# Protein Smaug homolog 1 (Samd4a) in Mus musculus

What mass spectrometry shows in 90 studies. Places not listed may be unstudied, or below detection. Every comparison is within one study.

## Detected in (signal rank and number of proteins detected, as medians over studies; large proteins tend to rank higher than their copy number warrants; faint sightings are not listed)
* aorta	no. 1400 of 4800 (1 study)
* podocytes	no. 2300 of 7400 (1 study)
* tenocytes	no. 2400 of 6200 (1 study)
* quadriceps muscle	no. 1900 of 4000 (1 study)
* pericytes	no. 2200 of 5000 (1 study)
* embryonic fibroblasts	no. 2600 of 6500 (17 studies, middle half 2500 to 3200)
* soleus muscle	no. 2300 of 4800 (3 studies, 1900 to 3500)
* heart	no. 2600 of 5400 (6 studies, 1700 to 4200)
* embryonic cerebral cortex	no. 2700 of 5300 (1 study)
* calvarial osteoblasts	no. 2600 of 4800 (1 study)
* skeletal muscle	no. 2400 of 3800 (3 studies, 2000 to 5400)
* cardiac outflow tract	no. 3200 of 6200 (1 study)
* lung fibroblasts	no. 3400 of 7100 (1 study)
* spinal cord neural stem cells	no. 3000 of 5400 (1 study)
* C2C12 cells	no. 3300 of 6100 (2 studies, 3200 to 3300)
* GT1-7 cells	no. 2700 of 4200 (1 study)
* heart left ventricle	no. 2800 of 4200 (1 study)
* fibroblasts	no. 3900 of 7900 (1 study)
* Hoxb8 progenitor cells	no. 3000 of 4800 (1 study)
* thoracic aorta	no. 3900 of 7900 (1 study)
* skin fibroblasts	no. 3300 of 5400 (1 study)
* right ventricle	no. 3300 of 5000 (2 studies, 3000 to 3500)
* testis	no. 4000 of 7200 (4 studies, 3600 to 4300)
* left ventricle	no. 3400 of 5200 (2 studies, 3100 to 3700)
* glomeruli	no. 4700 of 9700 (1 study)
* MEF cells	no. 3500 of 5100 (1 study)
* right atrium	no. 3700 of 5500 (2 studies, 3600 to 3800)
* visceral adipose tissue	no. 4700 of 8700 (1 study)
* primary myoblasts	no. 3900 of 6000 (1 study)
* NIH-3T3 cells	no. 4200 of 6800 (2 studies)
* small cell lung cancer cells	no. 3900 of 5700 (1 study)
* subcutaneous adipose tissue	no. 4900 of 8700 (1 study)
* hippocampal neurons	no. 4600 of 7300 (2 studies, 4000 to 5300)
* ML-1 cells	no. 4600 of 7000 (1 study)
* brain	no. 5300 of 8300 (3 studies, 4900 to 5800)
* Hepa 1-6 cells	no. 5200 of 7800 (1 study)
* BV-2 cells	no. 5300 of 8100 (1 study)
* lung	no. 5400 of 8200 (6 studies, 3000 to 6400)
* colon	no. 5200 of 7500 (1 study)

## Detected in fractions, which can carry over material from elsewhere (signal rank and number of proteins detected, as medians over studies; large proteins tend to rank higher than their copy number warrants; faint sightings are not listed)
* lung, nuclear extract	no. 1300 of 7400 (1 study)

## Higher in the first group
* Compound 27 Elovl1 inhibitor (5 days) vs vehicle [cytoplasmic fraction of bone marrow cells from INR leukemic mice co-cultured with bone marrow endothelial cells]: 1.7x (n=3)
* Lrrc58 siRNA B vs scramble siRNA [primary hepatocytes isolated from mouse liver, cultured]: 1.5x (n=5)
* CDAHFD vs regular chow [liver of mice]: 2.5x (n=6)
* hepatocyte-specific Atg7 knockout vs control [cytoplasmic fraction of livers from 3-month-old C57BL/6 mice]: 5.5x
* tirapazamine-resistant subline (kept in 5 µM tirapazamine) vs parental line [mouse MH22a hepatoma cells]: 1.4x (n=3)
* round spermatids vs late diplotene spermatocytes [sorted male germ cells from mouse testis]: quantified only in Round spermatids (n=3)

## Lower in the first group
* Zbed6 knockout vs wild type [C2C12 mouse myoblast cells]: 1.7x
* CYLD-deficient vs wild-type, day 4 of reprogramming [mouse embryonic fibroblasts and early iPSC colonies during reprogramming with Yamanaka factors]: 1.6x (n=3)
* day 3 vs day 0 of reprogramming, wild-type [mouse embryonic fibroblasts and early iPSC colonies during reprogramming with Yamanaka factors]: 1.9x (n=3)
* day 3 vs day 0 of reprogramming, CYLD-deficient [mouse embryonic fibroblasts and early iPSC colonies during reprogramming with Yamanaka factors]: 1.7x (n=3)
* chronic hypoxia vs standard chow diet (normoxia) [right ventricle of adult mice]: 1.5x (n=4)
* zygotene vs leptotene spermatocytes [sorted male germ cells from mouse testis]: 3.4x (n=3)
* Mov10l1 conditional knockout vs littermate control [testes of adult mice]: quantified only in Control (n=5)
* NHWD870 (4 mg/kg, 3 weeks) vs untreated [testis of six-week-old male C57 mice]: 2.1x (n=3)

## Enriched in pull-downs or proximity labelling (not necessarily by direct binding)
* HDAC6 pull-down in wild-type vs HDAC6 knockout cells, both unstressed [anti-HDAC6 pull-downs from mouse fibroblast cells]: 2.5x (n=3)
* wild-type SFPQ pull-down vs empty vector [co-immunoprecipitations from mouse N2A cells expressing HA-tagged human SFPQ variants or empty vector]: 2.1x (n=4)
* altSFPQ pull-down vs empty vector [co-immunoprecipitations from mouse N2A cells expressing HA-tagged human SFPQ variants or empty vector]: 2.4x (n=4)

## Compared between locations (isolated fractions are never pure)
* lung vs liver, ZT7 [Mus musculus nuclear extract]: quantified only in Lung ZT7 (n=3)
* nucleus vs cytosol [mouse neural stem cells]: 2.5x lower (n=4)

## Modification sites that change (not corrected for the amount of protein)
* S168 phosphorylation (Q8CBY1): insulin (100 nM, 10 min) vs no insulin, in control cells [mouse 3T3-L1 adipocytes differentiated in culture]: 2x higher (n=6)
* S168 phosphorylation (Q8CBY1): 450 mOsm/l medium vs 350 mOsm/l control, both at 37 °C [quiescent primary lung fibroblasts from mice, grown to confluence in culture]: 1.5x higher (n=2)
* S168 phosphorylation (Q8CBY1): compound 258 (2 h) vs vehicle (2 h) [muscle bundles of mice]: 3.8x higher (n=5)
* S168 phosphorylation (Q8CBY1): compound 258 (30 min) vs vehicle (30 min) [muscle bundles of mice]: 3.4x higher (n=5)
* S420 phosphorylation (Q8CBY1): 9 µM SP600125 (24 h) vs vehicle [immortalised PER2::LUC mouse embryonic fibroblasts]: quantified only in SP600125 (n=4)
* S420 phosphorylation (Q8CBY1): p38a deletion (4-hydroxytamoxifen) vs ethanol vehicle [mouse mammary tumour cells with a conditional p38a (Mapk14) allele, SILAC-labelled cultures, phosphopeptide-enriched]: 1.8x higher (n=7)
* S571 phosphorylation (Q8CBY1): dexamethasone vs untreated, both insulin-stimulated [mouse 3T3-L1 adipocytes differentiated in culture]: 2.4x higher (n=4)
* S571 phosphorylation (Q8CBY1): TNF vs untreated, both insulin-stimulated [mouse 3T3-L1 adipocytes differentiated in culture]: 2.8x higher (n=4)
* S573 phosphorylation (Q8CBY1): insulin (100 nM, 10 min) vs no insulin, in control cells [mouse 3T3-L1 adipocytes differentiated in culture]: 1.7x higher (n=6)
* S573 phosphorylation (Q8CBY1): dexamethasone vs untreated, both insulin-stimulated [mouse 3T3-L1 adipocytes differentiated in culture]: 1.9x lower (n=4)